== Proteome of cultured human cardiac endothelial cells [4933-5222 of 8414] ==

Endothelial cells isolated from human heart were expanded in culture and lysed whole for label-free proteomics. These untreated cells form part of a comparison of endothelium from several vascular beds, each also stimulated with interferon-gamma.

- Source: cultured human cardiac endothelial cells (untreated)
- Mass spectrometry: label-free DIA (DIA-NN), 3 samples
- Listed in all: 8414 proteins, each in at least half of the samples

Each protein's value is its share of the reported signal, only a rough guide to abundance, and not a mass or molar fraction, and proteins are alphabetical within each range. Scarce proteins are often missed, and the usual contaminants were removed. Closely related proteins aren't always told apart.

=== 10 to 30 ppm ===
{"gene": "ADARB1", "protein id": "P78563", "protein name": "Double-stranded RNA-specific editase 1"}
{"gene": "AGPAT1", "protein id": "Q99943", "protein name": "1-acyl-sn-glycerol-3-phosphate acyltransferase alpha"}
{"gene": "AGTPBP1", "protein id": "Q9UPW5", "protein name": "Cytosolic carboxypeptidase 1"}
{"gene": "AKAP17A", "protein id": "Q02040", "protein name": "A-kinase anchor protein 17A"}
{"gene": "AKT3", "protein id": "Q9Y243", "protein name": "RAC-gamma serine/threonine-protein kinase"}
{"gene": "ALKBH4", "protein id": "Q9NXW9", "protein name": "Alpha-ketoglutarate-dependent dioxygenase alkB homolog 4"}
{"gene": "ANKHD1", "protein id": "Q8IWZ3", "protein name": "Ankyrin repeat and KH domain-containing protein 1"}
{"gene": "ANKRD13A", "protein id": "Q8IZ07", "protein name": "Ankyrin repeat domain-containing protein 13A"}
{"gene": "AP4M1", "protein id": "O00189", "protein name": "AP-4 complex subunit mu-1"}
{"gene": "AP5Z1", "protein id": "O43299", "protein name": "AP-5 complex subunit zeta-1"}
{"gene": "APBB2", "protein id": "Q92870", "protein name": "Amyloid beta precursor protein binding family B member 2"}
{"gene": "ARFIP2", "protein id": "P53365", "protein name": "Arfaptin-2"}
{"gene": "ARK2N", "protein id": "Q96B23", "protein name": "Protein ARK2N"}
{"gene": "ARL10", "protein id": "Q8N8L6", "protein name": "ADP-ribosylation factor-like protein 10"}
{"gene": "ARL15", "protein id": "Q9NXU5", "protein name": "ADP-ribosylation factor-like protein 15"}
{"gene": "ART4", "protein id": "Q93070", "protein name": "Ecto-ADP-ribosyltransferase 4"}
{"gene": "ATG16L1", "protein id": "Q676U5", "protein name": "Autophagy-related protein 16-1"}
{"gene": "ATP9A", "protein id": "O75110", "protein name": "Probable phospholipid-transporting ATPase IIA"}
{"gene": "B3GALT6", "protein id": "Q96L58", "protein name": "Beta-1,3-galactosyltransferase 6"}
{"gene": "B4GALT5", "protein id": "O43286", "protein name": "Beta-1,4-galactosyltransferase 5"}
{"gene": "BCKDK", "protein id": "O14874", "protein name": "Branched-chain alpha-ketoacid dehydrogenase kinase"}
{"gene": "BOLA1", "protein id": "Q9Y3E2", "protein name": "BolA-like protein 1"}
{"gene": "BRI3BP", "protein id": "Q8WY22", "protein name": "BRI3-binding protein"}
{"gene": "BTAF1", "protein id": "O14981", "protein name": "TATA-binding protein-associated factor 172"}
{"gene": "C2CD2", "protein id": "Q9Y426", "protein name": "C2 domain-containing protein 2"}
{"gene": "C3", "protein id": "P01024", "protein name": "Complement C3"}
{"gene": "C8orf33", "protein id": "Q9H7E9", "protein name": "UPF0488 protein C8orf33"}
{"gene": "CASKIN2", "protein id": "Q8WXE0", "protein name": "Caskin-2"}
{"gene": "CBR4", "protein id": "Q8N4T8", "protein name": "3-oxoacyl-[acyl-carrier-protein] reductase"}
{"gene": "CC2D1B", "protein id": "Q5T0F9", "protein name": "Coiled-coil and C2 domain-containing protein 1B"}
{"gene": "CCDC71L", "protein id": "Q8N9Z2", "protein name": "Coiled-coil domain-containing protein 71L"}
{"gene": "CCM2", "protein id": "Q9BSQ5", "protein name": "Cerebral cavernous malformations 2 protein"}
{"gene": "CCM2L", "protein id": "Q9NUG4", "protein name": "Cerebral cavernous malformations 2 protein-like"}
{"gene": "CD320", "protein id": "Q9NPF0", "protein name": "CD320 antigen"}
{"gene": "CDC26", "protein id": "Q8NHZ8", "protein name": "Anaphase-promoting complex subunit CDC26"}
{"gene": "CDH11", "protein id": "P55287", "protein name": "Cadherin-11"}
{"gene": "CDK6", "protein id": "Q00534", "protein name": "Cyclin-dependent kinase 6"}
{"gene": "CENPV", "protein id": "Q7Z7K6", "protein name": "Centromere protein V"}
{"gene": "CEP170B", "protein id": "Q9Y4F5", "protein name": "Centrosomal protein of 170 kDa protein B"}
{"gene": "CERCAM", "protein id": "Q5T4B2", "protein name": "Inactive glycosyltransferase 25 family member 3"}
{"gene": "CFI", "protein id": "P05156", "protein name": "Complement factor I"}
{"gene": "CLIC2", "protein id": "O15247", "protein name": "Chloride intracellular channel protein 2"}
{"gene": "CNTNAP3", "protein id": "Q9BZ76", "protein name": "Contactin-associated protein-like 3"}
{"gene": "COL6A1", "protein id": "P12109", "protein name": "Collagen alpha-1(VI) chain"}
{"gene": "COPRS", "protein id": "Q9NQ92", "protein name": "Coordinator of PRMT5 and differentiation stimulator"}
{"gene": "CORO1A", "protein id": "P31146", "protein name": "Coronin-1A"}
{"gene": "CREG1", "protein id": "O75629", "protein name": "Protein CREG1"}
{"gene": "CROCC", "protein id": "Q5TZA2", "protein name": "Rootletin"}
{"gene": "CROT", "protein id": "Q9UKG9", "protein name": "Peroxisomal carnitine O-octanoyltransferase"}
{"gene": "CTDNEP1", "protein id": "O95476", "protein name": "CTD nuclear envelope phosphatase 1"}
{"gene": "CTSF", "protein id": "Q9UBX1", "protein name": "Cathepsin F"}
{"gene": "CTSH", "protein id": "P09668", "protein name": "Pro-cathepsin H"}
{"gene": "CTU2", "protein id": "Q2VPK5", "protein name": "Cytoplasmic tRNA 2-thiolation protein 2"}
{"gene": "CWC22", "protein id": "Q9HCG8", "protein name": "Pre-mRNA-splicing factor CWC22 homolog"}
{"gene": "CWC27", "protein id": "Q6UX04", "protein name": "Spliceosome-associated protein CWC27 homolog"}
{"gene": "CXorf38", "protein id": "Q8TB03", "protein name": "Uncharacterized protein CXorf38"}
{"gene": "CYLD", "protein id": "Q9NQC7", "protein name": "Ubiquitin carboxyl-terminal hydrolase CYLD"}
{"gene": "CYSTM1", "protein id": "Q9H1C7", "protein name": "Cysteine-rich and transmembrane domain-containing protein 1"}
{"gene": "DAPK1", "protein id": "P53355", "protein name": "Death-associated protein kinase 1"}
{"gene": "DBR1", "protein id": "Q9UK59", "protein name": "Lariat debranching enzyme"}
{"gene": "DDX28", "protein id": "Q9NUL7", "protein name": "Probable ATP-dependent RNA helicase DDX28"}
{"gene": "DDX31", "protein id": "Q9H8H2", "protein name": "ATP-dependent DNA helicase DDX31"}
{"gene": "DDX41", "protein id": "Q9UJV9", "protein name": "Probable ATP-dependent RNA helicase DDX41"}
{"gene": "DGCR6L", "protein id": "Q9BY27", "protein name": "Protein DGCR6L"}
{"gene": "DHPS", "protein id": "P49366", "protein name": "Deoxyhypusine synthase"}
{"gene": "DLC1", "protein id": "Q96QB1", "protein name": "Rho GTPase-activating protein 7"}
{"gene": "DLEC1", "protein id": "Q9Y238", "protein name": "Deleted in lung and esophageal cancer protein 1"}
{"gene": "DNAJC21", "protein id": "Q5F1R6", "protein name": "DnaJ homolog subfamily C member 21"}
{"gene": "DNASE1L3", "protein id": "Q13609", "protein name": "Deoxyribonuclease gamma"}
{"gene": "DOCK10", "protein id": "Q96BY6", "protein name": "Dedicator of cytokinesis protein 10"}
{"gene": "DOCK5", "protein id": "Q9H7D0", "protein name": "Dedicator of cytokinesis protein 5"}
{"gene": "DPH5", "protein id": "Q9H2P9", "protein name": "Diphthine methyl ester synthase"}
{"gene": "DYNLT3", "protein id": "P51808", "protein name": "Dynein light chain Tctex-type 3"}
{"gene": "DYRK1A", "protein id": "Q13627", "protein name": "Dual specificity tyrosine-phosphorylation-regulated kinase 1A"}
{"gene": "E2F4", "protein id": "Q16254", "protein name": "Transcription factor E2F4"}
{"gene": "EEF2K", "protein id": "O00418", "protein name": "Eukaryotic elongation factor 2 kinase"}
{"gene": "EHHADH", "protein id": "Q08426", "protein name": "Peroxisomal bifunctional enzyme"}
{"gene": "EIF4EBP2", "protein id": "Q13542", "protein name": "Eukaryotic translation initiation factor 4E-binding protein 2"}
{"gene": "ELP2", "protein id": "Q6IA86", "protein name": "Elongator complex protein 2"}
{"gene": "ELP5", "protein id": "Q8TE02", "protein name": "Elongator complex protein 5"}
{"gene": "EML2", "protein id": "O95834", "protein name": "Echinoderm microtubule-associated protein-like 2"}
{"gene": "EP400", "protein id": "Q96L91", "protein name": "E1A-binding protein p400"}
{"gene": "ERAL1", "protein id": "O75616", "protein name": "GTPase Era, mitochondrial"}
{"gene": "FAM171A1", "protein id": "Q5VUB5", "protein name": "Protein FAM171A1"}
{"gene": "FAM177A1", "protein id": "Q8N128", "protein name": "Protein FAM177A1"}
{"gene": "FAM89B", "protein id": "Q8N5H3", "protein name": "Leucine repeat adapter protein 25"}
{"gene": "FIBP", "protein id": "O43427", "protein name": "Acidic fibroblast growth factor intracellular-binding protein"}
{"gene": "FNBP4", "protein id": "Q8N3X1", "protein name": "Formin-binding protein 4"}
{"gene": "FOXRED1", "protein id": "Q96CU9", "protein name": "FAD-dependent oxidoreductase domain-containing protein 1"}
{"gene": "FRMD6", "protein id": "Q96NE9", "protein name": "FERM domain-containing protein 6"}
{"gene": "GALNT4", "protein id": "Q8N4A0", "protein name": "Polypeptide N-acetylgalactosaminyltransferase 4"}
{"gene": "GALNT6", "protein id": "Q8NCL4", "protein name": "Polypeptide N-acetylgalactosaminyltransferase 6"}
{"gene": "GDAP2", "protein id": "Q9NXN4", "protein name": "Ganglioside-induced differentiation-associated protein 2"}
{"gene": "GFM2", "protein id": "Q969S9", "protein name": "Ribosome-releasing factor 2, mitochondrial"}
{"gene": "GFOD2", "protein id": "Q3B7J2", "protein name": "Glucose-fructose oxidoreductase domain-containing protein 2"}
{"gene": "GHDC", "protein id": "Q8N2G8", "protein name": "GH3 domain-containing protein"}
{"gene": "GNB1L", "protein id": "Q9BYB4", "protein name": "Guanine nucleotide-binding protein subunit beta-like protein 1"}
{"gene": "GNG2", "protein id": "P59768", "protein name": "Guanine nucleotide-binding protein G(I)/G(S)/G(O) subunit gamma-2"}
{"gene": "GNPAT", "protein id": "O15228", "protein name": "Dihydroxyacetone phosphate acyltransferase"}
{"gene": "GTF2H1", "protein id": "P32780", "protein name": "General transcription factor IIH subunit 1"}
{"gene": "GTF2H4", "protein id": "Q92759", "protein name": "General transcription factor IIH subunit 4"}
{"gene": "HDAC6", "protein id": "Q9UBN7", "protein name": "Protein deacetylase HDAC6"}
{"gene": "HIF1AN", "protein id": "Q9NWT6", "protein name": "Hypoxia-inducible factor 1-alpha inhibitor"}
{"gene": "HPF1", "protein id": "Q9NWY4", "protein name": "Histone PARylation factor 1"}
{"gene": "HSD17B2", "protein id": "P37059", "protein name": "17-beta-hydroxysteroid dehydrogenase type 2"}
{"gene": "HSD17B7", "protein id": "P56937", "protein name": "3-keto-steroid reductase/17-beta-hydroxysteroid dehydrogenase 7"}
{"gene": "HSF1", "protein id": "Q00613", "protein name": "Heat shock factor protein 1"}
{"gene": "HSPB6", "protein id": "O14558", "protein name": "Heat shock protein beta-6"}
{"gene": "IFITM3", "protein id": "Q01628", "protein name": "Interferon-induced transmembrane protein 3"}
{"gene": "IFT22", "protein id": "Q9H7X7", "protein name": "Intraflagellar transport protein 22 homolog"}
{"gene": "INTS7", "protein id": "Q9NVH2", "protein name": "Integrator complex subunit 7"}
{"gene": "INTS8", "protein id": "Q75QN2", "protein name": "Integrator complex subunit 8"}
{"gene": "IPO13", "protein id": "O94829", "protein name": "Importin-13"}
{"gene": "ITGA10", "protein id": "O75578", "protein name": "Integrin alpha-10"}
{"gene": "ITPR1", "protein id": "Q14643", "protein name": "Inositol 1,4,5-trisphosphate-gated calcium channel ITPR1"}
{"gene": "JUN", "protein id": "P05412", "protein name": "Transcription factor Jun"}
{"gene": "KANK1", "protein id": "Q14678", "protein name": "KN motif and ankyrin repeat domain-containing protein 1"}
{"gene": "KANK2", "protein id": "Q63ZY3", "protein name": "KN motif and ankyrin repeat domain-containing protein 2"}
{"gene": "KDM2A", "protein id": "Q9Y2K7", "protein name": "Lysine-specific demethylase 2A"}
{"gene": "KIAA1191", "protein id": "Q96A73", "protein name": "Putative monooxygenase p33MONOX"}
{"gene": "KIAA1671", "protein id": "Q9BY89", "protein name": "Uncharacterized protein KIAA1671"}
{"gene": "KIFAP3", "protein id": "Q92845", "protein name": "Kinesin-associated protein 3"}
{"gene": "KLHDC8B", "protein id": "Q8IXV7", "protein name": "Kelch domain-containing protein 8B"}
{"gene": "KLHL18", "protein id": "O94889", "protein name": "Kelch-like protein 18"}
{"gene": "LDLRAP1", "protein id": "Q5SW96", "protein name": "Low density lipoprotein receptor adapter protein 1"}
{"gene": "LIMD2", "protein id": "Q9BT23", "protein name": "LIM domain-containing protein 2"}
{"gene": "LLGL1", "protein id": "Q15334", "protein name": "Lethal(2) giant larvae protein homolog 1"}
{"gene": "LONP2", "protein id": "Q86WA8", "protein name": "Lon protease homolog 2, peroxisomal"}
{"gene": "LPCAT3", "protein id": "Q6P1A2", "protein name": "Lysophospholipid acyltransferase 5"}
{"gene": "LPCAT4", "protein id": "Q643R3", "protein name": "Lysophospholipid acyltransferase LPCAT4"}
{"gene": "LPGAT1", "protein id": "Q92604", "protein name": "Acyl-CoA:lysophosphatidylglycerol acyltransferase 1"}
{"gene": "LTBP3", "protein id": "Q9NS15", "protein name": "Latent-transforming growth factor beta-binding protein 3"}
{"gene": "LYRM2", "protein id": "Q9NU23", "protein name": "LYR motif-containing protein 2"}
{"gene": "MACO1", "protein id": "Q8N5G2", "protein name": "Macoilin"}
{"gene": "MAD2L1", "protein id": "Q13257", "protein name": "Mitotic spindle assembly checkpoint protein MAD2A"}
{"gene": "MAFF", "protein id": "Q9ULX9", "protein name": "Transcription factor MafF"}
{"gene": "MAN1A1", "protein id": "P33908", "protein name": "Mannosyl-oligosaccharide 1,2-alpha-mannosidase IA"}
{"gene": "MAX", "protein id": "P61244", "protein name": "Protein max"}
{"gene": "MBD3", "protein id": "O95983", "protein name": "Methyl-CpG-binding domain protein 3"}
{"gene": "MCOLN1", "protein id": "Q9GZU1", "protein name": "Mucolipin-1"}
{"gene": "MCUB", "protein id": "Q9NWR8", "protein name": "Calcium uniporter regulatory subunit MCUb, mitochondrial"}
{"gene": "MED1", "protein id": "Q15648", "protein name": "Mediator of RNA polymerase II transcription subunit 1"}
{"gene": "MED25", "protein id": "Q71SY5", "protein name": "Mediator of RNA polymerase II transcription subunit 25"}
{"gene": "MEGF6", "protein id": "O75095", "protein name": "Multiple epidermal growth factor-like domains protein 6"}
{"gene": "METTL16", "protein id": "Q86W50", "protein name": "RNA N(6)-adenosine-methyltransferase METTL16"}
{"gene": "MEX3D", "protein id": "Q86XN8", "protein name": "RNA-binding protein MEX3D"}
{"gene": "MID1", "protein id": "O15344", "protein name": "E3 ubiquitin-protein ligase Midline-1"}
{"gene": "MORF4L1", "protein id": "Q9UBU8", "protein name": "Mortality factor 4-like protein 1"}
{"gene": "MPDZ", "protein id": "O75970", "protein name": "Multiple PDZ domain protein"}
{"gene": "MRC1", "protein id": "P22897", "protein name": "Macrophage mannose receptor 1"}
{"gene": "MRFAP1", "protein id": "Q9Y605", "protein name": "MORF4 family-associated protein 1"}
{"gene": "MRPL10", "protein id": "Q7Z7H8", "protein name": "Large ribosomal subunit protein uL10m"}
{"gene": "MRPL32", "protein id": "Q9BYC8", "protein name": "Large ribosomal subunit protein bL32m"}
{"gene": "MRTFB", "protein id": "Q9ULH7", "protein name": "Myocardin-related transcription factor B"}
{"gene": "MTARC2", "protein id": "Q969Z3", "protein name": "Mitochondrial amidoxime reducing component 2"}
{"gene": "MVK", "protein id": "Q03426", "protein name": "Mevalonate kinase"}
{"gene": "NAA16", "protein id": "Q6N069", "protein name": "N-alpha-acetyltransferase 16, NatA auxiliary subunit"}
{"gene": "NAT1", "protein id": "P18440", "protein name": "Arylamine N-acetyltransferase 1"}
{"gene": "NDE1", "protein id": "Q9NXR1", "protein name": "Nuclear distribution protein nudE homolog 1"}
{"gene": "NEK6", "protein id": "Q9HC98", "protein name": "Serine/threonine-protein kinase Nek6"}
{"gene": "NGDN", "protein id": "Q8NEJ9", "protein name": "Neuroguidin"}
{"gene": "NGLY1", "protein id": "Q96IV0", "protein name": "Peptide-N(4)-(N-acetyl-beta-glucosaminyl)asparagine amidase"}
{"gene": "NHLRC3", "protein id": "Q5JS37", "protein name": "NHL repeat-containing protein 3"}
{"gene": "NIF3L1", "protein id": "Q9GZT8", "protein name": "NIF3-like protein 1"}
{"gene": "NT5C3A", "protein id": "Q9H0P0", "protein name": "Cytosolic 5'-nucleotidase 3A"}
{"gene": "NUB1", "protein id": "Q9Y5A7", "protein name": "NEDD8 ultimate buster 1"}
{"gene": "PAK1IP1", "protein id": "Q9NWT1", "protein name": "p21-activated protein kinase-interacting protein 1"}
{"gene": "PALS1", "protein id": "Q8N3R9", "protein name": "Protein PALS1"}
{"gene": "PBRM1", "protein id": "Q86U86", "protein name": "Protein polybromo-1"}
{"gene": "PCDH10", "protein id": "Q9P2E7", "protein name": "Protocadherin-10"}
{"gene": "PCMTD1", "protein id": "Q96MG8", "protein name": "Protein-L-isoaspartate O-methyltransferase domain-containing protein 1"}
{"gene": "PCTP", "protein id": "Q9UKL6", "protein name": "Phosphatidylcholine transfer protein"}
{"gene": "PGS1", "protein id": "Q32NB8", "protein name": "CDP-diacylglycerol--glycerol-3-phosphate 3-phosphatidyltransferase, mitochondrial"}
{"gene": "PHF23", "protein id": "Q9BUL5", "protein name": "PHD finger protein 23"}
{"gene": "PHKB", "protein id": "Q93100", "protein name": "Phosphorylase b kinase regulatory subunit beta"}
{"gene": "PIK3CA", "protein id": "P42336", "protein name": "Phosphatidylinositol 4,5-bisphosphate 3-kinase catalytic subunit alpha isoform"}
{"gene": "PIK3R1", "protein id": "P27986", "protein name": "Phosphatidylinositol 3-kinase regulatory subunit alpha"}
{"gene": "PIP4P2", "protein id": "Q8N4L2", "protein name": "Type 2 phosphatidylinositol 4,5-bisphosphate 4-phosphatase"}
{"gene": "PLD2", "protein id": "O14939", "protein name": "Phospholipase D2"}
{"gene": "PLEKHF1", "protein id": "Q96S99", "protein name": "Pleckstrin homology domain-containing family F member 1"}
{"gene": "PNPLA2", "protein id": "Q96AD5", "protein name": "Patatin-like phospholipase domain-containing protein 2"}
{"gene": "POLD2", "protein id": "P49005", "protein name": "DNA polymerase delta subunit 2"}
{"gene": "POLR3A", "protein id": "O14802", "protein name": "DNA-directed RNA polymerase III subunit RPC1"}
{"gene": "POTEJ", "protein id": "P0CG39", "protein name": "POTE ankyrin domain family member J"}
{"gene": "PPIL2", "protein id": "Q13356", "protein name": "RING-type E3 ubiquitin-protein ligase PPIL2"}
{"gene": "PPP2R2D", "protein id": "Q66LE6", "protein name": "Serine/threonine-protein phosphatase 2A 55 kDa regulatory subunit B delta isoform"}
{"gene": "PPP4R3A", "protein id": "Q6IN85", "protein name": "Serine/threonine-protein phosphatase 4 regulatory subunit 3A"}
{"gene": "PRCC", "protein id": "Q92733", "protein name": "Proline-rich protein PRCC"}
{"gene": "PRKD3", "protein id": "O94806", "protein name": "Serine/threonine-protein kinase D3"}
{"gene": "PRORP", "protein id": "O15091", "protein name": "Mitochondrial ribonuclease P catalytic subunit"}
{"gene": "PSTPIP2", "protein id": "Q9H939", "protein name": "Proline-serine-threonine phosphatase-interacting protein 2"}
{"gene": "PTEN", "protein id": "P60484", "protein name": "Phosphatidylinositol 3,4,5-trisphosphate 3-phosphatase and dual-specificity protein phosphatase PTEN"}
{"gene": "PTGR3", "protein id": "Q8N4Q0", "protein name": "Prostaglandin reductase 3"}
{"gene": "PTP4A2", "protein id": "Q12974", "protein name": "Protein tyrosine phosphatase type IVA 2"}
{"gene": "PTPRG", "protein id": "P23470", "protein name": "Receptor-type tyrosine-protein phosphatase gamma"}
{"gene": "PXK", "protein id": "Q7Z7A4", "protein name": "PX domain-containing protein kinase-like protein"}
{"gene": "RAB24", "protein id": "Q969Q5", "protein name": "Ras-related protein Rab-24"}
{"gene": "RAB2B", "protein id": "Q8WUD1", "protein name": "Ras-related protein Rab-2B"}
{"gene": "RAB43", "protein id": "Q86YS6", "protein name": "Ras-related protein Rab-43"}
{"gene": "RABEPK", "protein id": "Q7Z6M1", "protein name": "Rab9 effector protein with kelch motifs"}
{"gene": "RAF1", "protein id": "P04049", "protein name": "RAF proto-oncogene serine/threonine-protein kinase"}
{"gene": "RANBP10", "protein id": "Q6VN20", "protein name": "Ran-binding protein 10"}
{"gene": "RBBP6", "protein id": "Q7Z6E9", "protein name": "E3 ubiquitin-protein ligase RBBP6"}
{"gene": "RBM19", "protein id": "Q9Y4C8", "protein name": "Probable RNA-binding protein 19"}
{"gene": "RBM24/RBM38", "protein id": "Q9BX46", "protein name": "RNA-binding protein 24"}
{"gene": "RBM7", "protein id": "Q9Y580", "protein name": "RNA-binding protein 7"}
{"gene": "RFC3", "protein id": "P40938", "protein name": "Replication factor C subunit 3"}
{"gene": "RIMOC1", "protein id": "A6NDU8", "protein name": "RAB7A-interacting MON1-CCZ1 complex subunit 1"}
{"gene": "RIN2", "protein id": "Q8WYP3", "protein name": "Ras and Rab interactor 2"}
{"gene": "RINT1", "protein id": "Q6NUQ1", "protein name": "RAD50-interacting protein 1"}
{"gene": "RNASET2", "protein id": "O00584", "protein name": "Ribonuclease T2"}
{"gene": "RNF7", "protein id": "Q9UBF6", "protein name": "RING-box protein 2"}
{"gene": "RPF1", "protein id": "Q9H9Y2", "protein name": "Ribosome production factor 1"}
{"gene": "RPP14", "protein id": "O95059", "protein name": "Ribonuclease P protein subunit p14"}
{"gene": "RPP21", "protein id": "Q9H633", "protein name": "Ribonuclease P protein subunit p21"}
{"gene": "RSF1", "protein id": "Q96T23", "protein name": "Remodeling and spacing factor 1"}
{"gene": "RUFY3", "protein id": "Q7L099", "protein name": "Protein RUFY3"}
{"gene": "RUSF1", "protein id": "Q96GQ5", "protein name": "RUS family member 1"}
{"gene": "SEC11C", "protein id": "Q9BY50", "protein name": "Signal peptidase complex catalytic subunit SEC11C"}
{"gene": "SEL1L3", "protein id": "Q68CR1", "protein name": "Protein sel-1 homolog 3"}
{"gene": "SESN2", "protein id": "P58004", "protein name": "Sestrin-2"}
{"gene": "SESTD1", "protein id": "Q86VW0", "protein name": "SEC14 domain and spectrin repeat-containing protein 1"}
{"gene": "SH3TC1", "protein id": "Q8TE82", "protein name": "SH3 domain and tetratricopeptide repeat-containing protein 1"}
{"gene": "SIL1", "protein id": "Q9H173", "protein name": "Nucleotide exchange factor SIL1"}
{"gene": "SIRPB1/SIRPA", "protein id": "O00241", "protein name": "Signal-regulatory protein beta-1"}
{"gene": "SLC15A4", "protein id": "Q8N697", "protein name": "Solute carrier family 15 member 4"}
{"gene": "SLC30A9", "protein id": "Q6PML9", "protein name": "Proton-coupled zinc antiporter SLC30A9, mitochondrial"}
{"gene": "SLC39A14", "protein id": "Q15043", "protein name": "Metal cation symporter ZIP14"}
{"gene": "SLC7A5", "protein id": "Q01650", "protein name": "Large neutral amino acids transporter small subunit 1"}
{"gene": "SLC7A6", "protein id": "Q92536", "protein name": "Y+L amino acid transporter 2"}
{"gene": "SLFN11", "protein id": "Q7Z7L1", "protein name": "Schlafen family member 11"}
{"gene": "SMAD3", "protein id": "P84022", "protein name": "Mothers against decapentaplegic homolog 3"}
{"gene": "SNX7", "protein id": "Q9UNH6", "protein name": "Sorting nexin-7"}
{"gene": "SPATA20", "protein id": "Q8TB22", "protein name": "Spermatogenesis-associated protein 20"}
{"gene": "SPOCK1", "protein id": "Q08629", "protein name": "Testican-1"}
{"gene": "SRCAP", "protein id": "Q6ZRS2", "protein name": "Helicase SRCAP"}
{"gene": "SSH2", "protein id": "Q76I76", "protein name": "Protein phosphatase Slingshot homolog 2"}
{"gene": "STK38L", "protein id": "Q9Y2H1", "protein name": "Serine/threonine-protein kinase 38-like"}
{"gene": "STK4", "protein id": "Q13043", "protein name": "Serine/threonine-protein kinase 4"}
{"gene": "SYTL4", "protein id": "Q96C24", "protein name": "Synaptotagmin-like protein 4"}
{"gene": "TAMALIN", "protein id": "Q7Z6J2", "protein name": "Protein TAMALIN"}
{"gene": "TDRKH", "protein id": "Q9Y2W6", "protein name": "Tudor and KH domain-containing protein"}
{"gene": "THBD", "protein id": "P07204", "protein name": "Thrombomodulin"}
{"gene": "TIMM21", "protein id": "Q9BVV7", "protein name": "Mitochondrial import inner membrane translocase subunit Tim21"}
{"gene": "TMCO3", "protein id": "Q6UWJ1", "protein name": "Transmembrane and coiled-coil domain-containing protein 3"}
{"gene": "TMEM102", "protein id": "Q8N9M5", "protein name": "Transmembrane protein 102"}
{"gene": "TMEM120A", "protein id": "Q9BXJ8", "protein name": "Transmembrane protein 120A"}
{"gene": "TMEM126B", "protein id": "Q8IUX1", "protein name": "Complex I assembly factor TMEM126B, mitochondrial"}
{"gene": "TMEM128", "protein id": "Q5BJH2", "protein name": "Transmembrane protein 128"}
{"gene": "TMEM63A", "protein id": "O94886", "protein name": "Mechanosensitive cation channel TMEM63A"}
{"gene": "TP53BP2", "protein id": "Q13625", "protein name": "Apoptosis-stimulating of p53 protein 2"}
{"gene": "TPD52", "protein id": "P55327", "protein name": "Tumor protein D52"}
{"gene": "TRABD", "protein id": "Q9H4I3", "protein name": "TraB domain-containing protein"}
{"gene": "TRAF2", "protein id": "Q12933", "protein name": "TNF receptor-associated factor 2"}
{"gene": "TRAPPC12", "protein id": "Q8WVT3", "protein name": "Trafficking protein particle complex subunit 12"}
{"gene": "TRAPPC2/TRAPPC2B", "protein id": "P0DI81", "protein name": "Trafficking protein particle complex subunit 2"}
{"gene": "TRAPPC9", "protein id": "Q96Q05", "protein name": "Trafficking protein particle complex subunit 9"}
{"gene": "TRIM32", "protein id": "Q13049", "protein name": "E3 ubiquitin-protein ligase TRIM32"}
{"gene": "TRIM56", "protein id": "Q9BRZ2", "protein name": "E3 ubiquitin-protein ligase TRIM56"}
{"gene": "TRUB1", "protein id": "Q8WWH5", "protein name": "Pseudouridylate synthase TRUB1"}
{"gene": "TSC22D2", "protein id": "O75157", "protein name": "TSC22 domain family protein 2"}
{"gene": "TSPAN4", "protein id": "O14817", "protein name": "Tetraspanin-4"}
{"gene": "TSTD1", "protein id": "Q8NFU3", "protein name": "Thiosulfate:glutathione sulfurtransferase"}
{"gene": "TYK2", "protein id": "P29597", "protein name": "Non-receptor tyrosine-protein kinase TYK2"}
{"gene": "UBE2F", "protein id": "Q969M7", "protein name": "NEDD8-conjugating enzyme UBE2F"}
{"gene": "UBE2J1", "protein id": "Q9Y385", "protein name": "Ubiquitin-conjugating enzyme E2 J1"}
{"gene": "UBL7", "protein id": "Q96S82", "protein name": "Ubiquitin-like protein 7"}
{"gene": "UBP1", "protein id": "Q9NZI7", "protein name": "Upstream-binding protein 1"}
{"gene": "UHRF1", "protein id": "Q96T88", "protein name": "E3 ubiquitin-protein ligase UHRF1"}
{"gene": "UNC119B", "protein id": "A6NIH7", "protein name": "Protein unc-119 homolog B"}
{"gene": "UNC13B", "protein id": "O14795", "protein name": "Protein unc-13 homolog B"}
{"gene": "URB2", "protein id": "Q14146", "protein name": "Unhealthy ribosome biogenesis protein 2 homolog"}
{"gene": "USP27X/USP22", "protein id": "A6NNY8", "protein name": "Ubiquitin carboxyl-terminal hydrolase 27"}
{"gene": "USP32", "protein id": "Q8NFA0", "protein name": "Ubiquitin carboxyl-terminal hydrolase 32"}
{"gene": "UTP25", "protein id": "Q68CQ4", "protein name": "U3 small nucleolar RNA-associated protein 25 homolog"}
{"gene": "UTP3", "protein id": "Q9NQZ2", "protein name": "Something about silencing protein 10"}
{"gene": "VPS52", "protein id": "Q8N1B4", "protein name": "Vacuolar protein sorting-associated protein 52 homolog"}
{"gene": "WARS2", "protein id": "Q9UGM6", "protein name": "Tryptophan--tRNA ligase, mitochondrial"}
{"gene": "WDR46", "protein id": "O15213", "protein name": "WD repeat-containing protein 46"}
{"gene": "WDR54", "protein id": "Q9H977", "protein name": "WD repeat-containing protein 54"}
{"gene": "WDR74", "protein id": "Q6RFH5", "protein name": "WD repeat-containing protein 74"}
{"gene": "WDR81", "protein id": "Q562E7", "protein name": "WD repeat-containing protein 81"}
{"gene": "WDR91", "protein id": "A4D1P6", "protein name": "WD repeat-containing protein 91"}
{"gene": "WTAP", "protein id": "Q15007", "protein name": "Pre-mRNA-splicing regulator WTAP"}
{"gene": "XIAP", "protein id": "P98170", "protein name": "E3 ubiquitin-protein ligase XIAP"}
{"gene": "YJU2", "protein id": "Q9BW85", "protein name": "Splicing factor YJU2"}
{"gene": "ZC2HC1A", "protein id": "Q96GY0", "protein name": "Zinc finger C2HC domain-containing protein 1A"}
{"gene": "ZFYVE16", "protein id": "Q7Z3T8", "protein name": "Zinc finger FYVE domain-containing protein 16"}
{"gene": "ZMYM4", "protein id": "Q5VZL5", "protein name": "Zinc finger MYM-type protein 4"}
{"gene": "ZNF687", "protein id": "Q8N1G0", "protein name": "Zinc finger protein 687"}